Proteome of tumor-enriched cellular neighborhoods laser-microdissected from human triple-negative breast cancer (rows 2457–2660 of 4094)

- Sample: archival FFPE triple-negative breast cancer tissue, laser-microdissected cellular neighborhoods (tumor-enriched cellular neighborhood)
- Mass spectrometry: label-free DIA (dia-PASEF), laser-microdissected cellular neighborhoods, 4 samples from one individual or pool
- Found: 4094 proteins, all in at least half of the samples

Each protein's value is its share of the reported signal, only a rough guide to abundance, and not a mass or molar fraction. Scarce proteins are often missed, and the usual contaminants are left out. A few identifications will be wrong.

Conserved oligomeric Golgi complex subunit 4 (COG4) [Q9H9E3]: 46 ppm; Integrator complex subunit 2 (INTS2) [Q9H0H0]: 46 ppm; Integrator complex subunit 1 (INTS1) [Q8N201]: 46 ppm; Copper transport protein ATOX1 (ATOX1) [O00244]: 46 ppm, seen in 3 of 4; Ras-related protein Rab-27B (RAB27B) [O00194]: 46 ppm; Remodeling and spacing factor 1 (RSF1) [Q96T23]: 46 ppm; Glutamine synthetase (GLUL) [P15104]: 46 ppm, seen in 2 of 4; General transcription factor 3C polypeptide 4 (GTF3C4) [Q9UKN8]: 46 ppm; Beta-1,4-glucuronyltransferase 1 (B4GAT1) [O43505]: 46 ppm; Protein FAM3C (FAM3C) [Q92520]: 46 ppm; Ribosomal RNA small subunit methyltransferase NEP1 (EMG1) [Q92979]: 46 ppm; Protein LZIC (LZIC) [Q8WZA0]: 46 ppm; Dipeptidyl peptidase 2 (DPP7) [Q9UHL4]: 46 ppm.
5'-AMP-activated protein kinase catalytic subunit alpha-1 (PRKAA1) [Q13131]: 46 ppm; Peroxisomal membrane protein PEX14 (PEX14) [O75381]: 46 ppm, seen in 3 of 4; Haloacid dehalogenase-like hydrolase domain-containing protein 2 (HDHD2) [Q9H0R4]: 46 ppm; Serine/threonine-protein kinase A-Raf (ARAF) [P10398]: 46 ppm; FLYWCH family member 2 (FLYWCH2) [Q96CP2]: 46 ppm, seen in 3 of 4; Gasdermin-A (GSDMA) [Q96QA5]: 46 ppm; H/ACA ribonucleoprotein complex subunit 2 (NHP2) [Q9NX24]: 46 ppm; WD repeat-containing protein 36 (WDR36) [Q8NI36]: 46 ppm; Golgi reassembly-stacking protein 2 (GORASP2) [Q9H8Y8]: 46 ppm; Synapse-associated protein 1 (SYAP1) [Q96A49]: 46 ppm; Axin interactor, dorsalization-associated protein (AIDA) [Q96BJ3]: 46 ppm; Golgi-specific brefeldin A-resistance guanine nucleotide exchange factor 1 (GBF1) [Q92538]: 46 ppm, seen in 3 of 4; Selenide, water dikinase 1 (SEPHS1) [P49903]: 46 ppm.
WAS/WASL-interacting protein family member 1 (WIPF1) [O43516]: 46 ppm; Proliferation marker protein Ki-67 (MKI67) [P46013]: 46 ppm, seen in 3 of 4; Small ribosomal subunit protein uS9m (MRPS9) [P82933]: 45 ppm; Ribosome production factor 2 homolog (RPF2) [Q9H7B2]: 45 ppm; Spastin (SPAST) [Q9UBP0]: 45 ppm, seen in 2 of 4; Phospholipid-transporting ATPase IH (ATP11A) [P98196]: 45 ppm; RRP15-like protein (RRP15) [Q9Y3B9]: 45 ppm; La-related protein 7 (LARP7) [Q4G0J3]: 45 ppm; Serpin B5 (SERPINB5) [P36952]: 45 ppm; Actin nucleation-promoting factor WASL (WASL) [O00401]: 45 ppm; Spartin (SPART) [Q8N0X7]: 45 ppm; Serine/threonine-protein phosphatase 5 (PPP5C) [P53041]: 45 ppm; DnaJ homolog subfamily C member 2 (DNAJC2) [Q99543]: 45 ppm.
ER membrane protein complex subunit 3 (EMC3) [Q9P0I2]: 45 ppm; MMS19 nucleotide excision repair protein homolog (MMS19) [Q96T76]: 45 ppm; Laminin subunit alpha-4 (LAMA4) [Q16363]: 45 ppm; Large ribosomal subunit protein uL11m (MRPL11) [Q9Y3B7]: 45 ppm; GTPase Era, mitochondrial (ERAL1) [O75616]: 45 ppm, seen in 3 of 4; Cyclin-dependent kinase 5 (CDK5) [Q00535]: 45 ppm; Tubulin gamma-1 chain (TUBG1) [P23258]: 45 ppm; E3 ubiquitin-protein ligase TRIM56 (TRIM56) [Q9BRZ2]: 45 ppm; Wolframin (WFS1) [O76024]: 45 ppm, seen in 3 of 4; Late secretory pathway protein AVL9 homolog (AVL9) [Q8NBF6]: 45 ppm, seen in 3 of 4; Interferon-induced protein with tetratricopeptide repeats 5 (IFIT5) [Q13325]: 45 ppm; Prostaglandin reductase 3 (PTGR3) [Q8N4Q0]: 45 ppm; Tapasin-related protein (TAPBPL) [Q9BX59]: 45 ppm.
Delta-aminolevulinic acid dehydratase (ALAD) [P13716]: 45 ppm; Phosphatidylinositol 3,4,5-trisphosphate 5-phosphatase 2 (INPPL1) [O15357]: 45 ppm; Cadherin-3 (CDH3) [P22223]: 45 ppm; Mitochondrial import inner membrane translocase subunit TIM50 (TIMM50) [Q3ZCQ8]: 45 ppm; Glycerol-3-phosphate dehydrogenase 1-like protein (GPD1L) [Q8N335]: 45 ppm, seen in 3 of 4; ATP-dependent RNA helicase DDX50 (DDX50) [Q9BQ39]: 45 ppm; Glutathione S-transferase 3, mitochondrial (MGST3) [O14880]: 45 ppm; ATPase WRNIP1 (WRNIP1) [Q96S55]: 45 ppm; ATP-dependent RNA helicase DHX30 (DHX30) [Q7L2E3]: 45 ppm; Trans-3-hydroxy-L-proline dehydratase (L3HYPDH) [Q96EM0]: 45 ppm; CD82 antigen (CD82) [P27701]: 45 ppm; Vesicle transport protein GOT1B (GOLT1B) [Q9Y3E0]: 45 ppm; Hydroxymethylglutaryl-CoA lyase, mitochondrial (HMGCL) [P35914]: 44 ppm.
Mitochondrial Rho GTPase 1 (RHOT1) [Q8IXI2]: 44 ppm; Golgin subfamily A member 2 (GOLGA2) [Q08379]: 44 ppm; Ribosomal oxygenase 1 (RIOX1) [Q9H6W3]: 44 ppm; Adenosine 5'-monophosphoramidase HINT1 (HINT1) [P49773]: 44 ppm, seen in 3 of 4; ADP-ribosylation factor-like protein 3 (ARL3) [P36405]: 44 ppm; Large ribosomal subunit protein eL32 (RPL32) [P62910]: 44 ppm; Structural maintenance of chromosomes protein 4 (SMC4) [Q9NTJ3]: 44 ppm; Crooked neck-like protein 1 (CRNKL1) [Q9BZJ0]: 44 ppm; Cytosolic iron-sulfur assembly component 2A (CIAO2A) [Q9H5X1]: 44 ppm; DNA topoisomerase 2-alpha (TOP2A) [P11388]: 44 ppm; Unconventional myosin-Id (MYO1D) [O94832]: 44 ppm; Leucine-rich repeat flightless-interacting protein 1 (LRRFIP1) [Q32MZ4]: 44 ppm, seen in 3 of 4; Zinc finger protein ZPR1 (ZPR1) [O75312]: 44 ppm.
ATP-dependent DNA/RNA helicase DHX36 (DHX36) [Q9H2U1]: 44 ppm; Selenocysteine-specific elongation factor (EEFSEC) [P57772]: 44 ppm; THO complex subunit 6 (THOC6) [Q86W42]: 44 ppm; NFU1 iron-sulfur cluster scaffold homolog, mitochondrial (NFU1) [Q9UMS0]: 44 ppm; Exosome complex component 10 (EXOSC10) [Q01780]: 44 ppm; Ras-related C3 botulinum toxin substrate 3 (RAC3) [P60763]: 44 ppm; Mitotic spindle assembly checkpoint protein MAD1 (MAD1L1) [Q9Y6D9]: 44 ppm, seen in 3 of 4; Leucine-rich repeat flightless-interacting protein 2 (LRRFIP2) [Q9Y608]: 44 ppm; G-rich sequence factor 1 (GRSF1) [Q12849]: 44 ppm, seen in 3 of 4; Secretory carrier-associated membrane protein 1 (SCAMP1) [O15126]: 44 ppm; AP-3 complex subunit mu-1 (AP3M1) [Q9Y2T2]: 44 ppm; Eukaryotic translation initiation factor 2A (EIF2A) [Q9BY44]: 44 ppm; BPTF-associated chromatin complex component 1 (BACC1) [Q8IXM2]: 44 ppm.
Ankyrin-3 (ANK3) [Q12955]: 44 ppm; DNA-directed RNA polymerase I subunit RPA1 (POLR1A) [O95602]: 44 ppm; Ephrin type-B receptor 3 (EPHB3) [P54753]: 44 ppm, seen in 3 of 4; Mesencephalic astrocyte-derived neurotrophic factor (MANF) [P55145]: 44 ppm; Serine/threonine-protein kinase 24 (STK24) [Q9Y6E0]: 44 ppm; Translocation protein SEC62 (SEC62) [Q99442]: 44 ppm, seen in 3 of 4; Phostensin (PPP1R18) [Q6NYC8]: 44 ppm; Protein kinase C and casein kinase substrate in neurons protein 3 (PACSIN3) [Q9UKS6]: 44 ppm, seen in 3 of 4; Acetyl-coenzyme A synthetase, cytoplasmic (ACSS2) [Q9NR19]: 44 ppm, seen in 3 of 4; Laminin subunit beta-3 (LAMB3) [Q13751]: 43 ppm, seen in 3 of 4; Chromosome alignment-maintaining phosphoprotein 1 (CHAMP1) [Q96JM3]: 43 ppm; E3 ubiquitin-protein ligase TRIM38 (TRIM38) [O00635]: 43 ppm, seen in 3 of 4; Inactive hydroxysteroid dehydrogenase-like protein 1 (HSDL1) [Q3SXM5]: 43 ppm.
Adenylyltransferase and sulfurtransferase MOCS3 (MOCS3) [O95396]: 43 ppm; SUN domain-containing protein 1 (SUN1) [O94901]: 43 ppm; Desmoglein-3 (DSG3) [P32926]: 43 ppm; Regulator of nonsense transcripts 2 (UPF2) [Q9HAU5]: 43 ppm; Lysophospholipid acyltransferase 5 (LPCAT3) [Q6P1A2]: 43 ppm; Maestro heat-like repeat-containing protein family member 1 (MROH1) [Q8NDA8]: 43 ppm; Eukaryotic translation initiation factor 4 gamma 3 (EIF4G3) [O43432]: 43 ppm; Protocadherin gamma-B5 (PCDHGB5) [Q9Y5G0]: 43 ppm, seen in 3 of 4; Protein kinase C delta type (PRKCD) [Q05655]: 43 ppm; Protein transport protein Sec24D (SEC24D) [O94855]: 43 ppm, seen in 3 of 4; Acyl-coenzyme A thioesterase 8 (ACOT8) [O14734]: 43 ppm; Mixed lineage kinase domain-like protein (MLKL) [Q8NB16]: 43 ppm, seen in 3 of 4; Tight junction-associated protein 1 (TJAP1) [Q5JTD0]: 43 ppm, seen in 3 of 4.
Polypeptide N-acetylgalactosaminyltransferase 1 (GALNT1) [Q10472]: 43 ppm; Queuine tRNA-ribosyltransferase accessory subunit 2 (QTRT2) [Q9H974]: 43 ppm; Mannose-1-phosphate guanylyltransferase catalytic subunit beta (GMPPB) [Q9Y5P6]: 43 ppm; 2-oxoglutarate and iron-dependent oxygenase domain-containing protein 3 (OGFOD3) [Q6PK18]: 43 ppm, seen in 3 of 4; Long-chain fatty acid transport protein 1 (SLC27A1) [Q6PCB7]: 43 ppm; Glycerol-3-phosphate phosphatase (PGP) [A6NDG6]: 43 ppm; Protein numb homolog (NUMB) [P49757]: 43 ppm, seen in 3 of 4; Leucine-rich alpha-2-glycoprotein (LRG1) [P02750]: 43 ppm; Small ribosomal subunit protein uS11m (MRPS11) [P82912]: 43 ppm, seen in 3 of 4; Calcium/calmodulin-dependent protein kinase type 1D (CAMK1D) [Q8IU85]: 43 ppm; UDP-N-acetylglucosamine--peptide N-acetylglucosaminyltransferase 110 kDa subunit (OGT) [O15294]: 43 ppm, seen in 3 of 4; REST corepressor 1 (RCOR1) [Q9UKL0]: 43 ppm; Lysine-specific demethylase PHF2 (PHF2) [O75151]: 43 ppm, seen in 3 of 4.
Cohesin subunit SA-2 (STAG2) [Q8N3U4]: 43 ppm; Ubiquitin carboxyl-terminal hydrolase 8 (USP8) [P40818]: 43 ppm; SWI/SNF-related matrix-associated actin-dependent regulator of chromatin subfamily A member 2 (SMARCA2) [P51531]: 42 ppm; Cyclin-K (CCNK) [O75909]: 42 ppm; A-kinase anchor protein 13 (AKAP13) [Q12802]: 42 ppm; 2-iminobutanoate/2-iminopropanoate deaminase (RIDA) [P52758]: 42 ppm; Rho-associated protein kinase 1 (ROCK1) [Q13464]: 42 ppm; STAM-binding protein (STAMBP) [O95630]: 42 ppm, seen in 3 of 4; RNA-binding protein 47 (RBM47) [A0AV96]: 42 ppm; ADP-ribosylation factor-like protein 8A (ARL8A) [Q96BM9]: 42 ppm, seen in 3 of 4; E3 ubiquitin-protein ligase UBR5 (UBR5) [O95071]: 42 ppm; Dehydrogenase/reductase SDR family member 7B (DHRS7B) [Q6IAN0]: 42 ppm; Neuroendocrine convertase 1 (PCSK1) [P29120]: 42 ppm.
Pyridoxal phosphate homeostasis protein (PLPBP) [O94903]: 42 ppm; Deoxycytidine kinase (DCK) [P27707]: 42 ppm; PDZ domain-containing protein GIPC1 (GIPC1) [O14908]: 42 ppm; Mitochondrial import inner membrane translocase subunit Tim23 (TIMM23) [O14925]: 42 ppm; Ladinin-1 (LAD1) [O00515]: 42 ppm, seen in 3 of 4; Acyl-CoA-binding domain-containing protein 5 (ACBD5) [Q5T8D3]: 42 ppm; Mothers against decapentaplegic homolog 2 (SMAD2) [Q15796]: 42 ppm; Probable E3 ubiquitin-protein ligase HERC6 (HERC6) [Q8IVU3]: 42 ppm; Zinc finger CCCH domain-containing protein 14 (ZC3H14) [Q6PJT7]: 42 ppm; Ras-related protein R-Ras (RRAS) [P10301]: 42 ppm; Mitochondrial glutamate carrier 1 (SLC25A22) [Q9H936]: 42 ppm, seen in 3 of 4; N(6)-adenosine-methyltransferase catalytic subunit METTL3 (METTL3) [Q86U44]: 42 ppm, seen in 3 of 4; Pre-mRNA-splicing regulator WTAP (WTAP) [Q15007]: 42 ppm.
Unconventional myosin-Ig (MYO1G) [B0I1T2]: 42 ppm; Methylated-DNA--protein-cysteine methyltransferase (MGMT) [P16455]: 42 ppm; Adipocyte enhancer-binding protein 1 (AEBP1) [Q8IUX7]: 42 ppm, seen in 3 of 4; cGMP-inhibited 3',5'-cyclic phosphodiesterase 3A (PDE3A) [Q14432]: 42 ppm, seen in 3 of 4; GATOR2 complex protein MIOS (MIOS) [Q9NXC5]: 41 ppm; Armadillo repeat-containing protein 8 (ARMC8) [Q8IUR7]: 41 ppm; Chitobiosyldiphosphodolichol beta-mannosyltransferase (ALG1) [Q9BT22]: 41 ppm; Mitochondrial import inner membrane translocase subunit TIM14 (DNAJC19) [Q96DA6]: 41 ppm; [Pyruvate dehydrogenase [acetyl-transferring]]-phosphatase 1, mitochondrial (PDP1) [Q9P0J1]: 41 ppm, seen in 3 of 4; Kinesin-like protein KIFC1 (KIFC1) [Q9BW19]: 41 ppm, seen in 3 of 4; Isocitrate dehydrogenase [NAD] subunit beta, mitochondrial (IDH3B) [O43837]: 41 ppm; DnaJ homolog subfamily A member 2 (DNAJA2) [O60884]: 41 ppm; 5'-nucleotidase domain-containing protein 1 (NT5DC1) [Q5TFE4]: 41 ppm.
RNA-binding protein 42 (RBM42) [Q9BTD8]: 41 ppm; Tryptophan--tRNA ligase, mitochondrial (WARS2) [Q9UGM6]: 41 ppm; Centrosomal protein of 83 kDa (CEP83) [Q9Y592]: 41 ppm; Protein phosphatase 1 regulatory subunit 21 (PPP1R21) [Q6ZMI0]: 41 ppm; Disco-interacting protein 2 homolog A (DIP2A) [Q14689]: 41 ppm; ELKS/Rab6-interacting/CAST family member 1 (ERC1) [Q8IUD2]: 41 ppm; Exportin-5 (XPO5) [Q9HAV4]: 41 ppm; 2',5'-phosphodiesterase 12 (PDE12) [Q6L8Q7]: 41 ppm; Protein PRRC1 (PRRC1) [Q96M27]: 41 ppm; Quinone oxidoreductase PIG3 (TP53I3) [Q53FA7]: 41 ppm; Peptidyl-prolyl cis-trans isomerase-like 1 (PPIL1) [Q9Y3C6]: 41 ppm, seen in 3 of 4; SNARE-associated protein Snapin (SNAPIN) [O95295]: 41 ppm; Exocyst complex component 2 (EXOC2) [Q96KP1]: 41 ppm.
WD repeat-containing protein 3 (WDR3) [Q9UNX4]: 41 ppm, seen in 3 of 4; Inhibitor of nuclear factor kappa-B kinase subunit beta (IKBKB) [O14920]: 41 ppm; Oxysterol-binding protein-related protein 1 (OSBPL1A) [Q9BXW6]: 41 ppm; ATP-dependent (S)-NAD(P)H-hydrate dehydratase (NAXD) [Q8IW45]: 41 ppm; Neuron navigator 1 (NAV1) [Q8NEY1]: 41 ppm, seen in 3 of 4; Phosphoacetylglucosamine mutase (PGM3) [O95394]: 41 ppm, seen in 3 of 4; Tight junction protein 1 (TJP1) [Q07157]: 41 ppm; DnaJ homolog subfamily C member 10 (DNAJC10) [Q8IXB1]: 41 ppm; NmrA-like family domain-containing protein 1 (NMRAL1) [Q9HBL8]: 41 ppm, seen in 3 of 4; Phosphoribosyl pyrophosphate synthase-associated protein 2 (PRPSAP2) [O60256]: 41 ppm; Peptidyl-prolyl cis-trans isomerase D (PPID) [Q08752]: 41 ppm; Polyribonucleotide 5'-hydroxyl-kinase Clp1 (CLP1) [Q92989]: 41 ppm; Sorting nexin-17 (SNX17) [Q15036]: 40 ppm.
Partner of Y14 and mago (PYM1) [Q9BRP8]: 40 ppm, seen in 3 of 4; Conserved oligomeric Golgi complex subunit 6 (COG6) [Q9Y2V7]: 40 ppm; ADP-ribosylation factor-binding protein GGA1 (GGA1) [Q9UJY5]: 40 ppm, seen in 3 of 4; Acetoacetyl-CoA synthetase (AACS) [Q86V21]: 40 ppm, seen in 3 of 4; Kelch-like ECH-associated protein 1 (KEAP1) [Q14145]: 40 ppm; WASH complex subunit 5 (WASHC5) [Q12768]: 40 ppm; Mitochondrial import receptor subunit TOM40 homolog (TOMM40) [O96008]: 40 ppm; Serine/threonine-protein kinase PAK 4 (PAK4) [O96013]: 40 ppm; Golgi-associated plant pathogenesis-related protein 1 (GLIPR2) [Q9H4G4]: 40 ppm, seen in 3 of 4.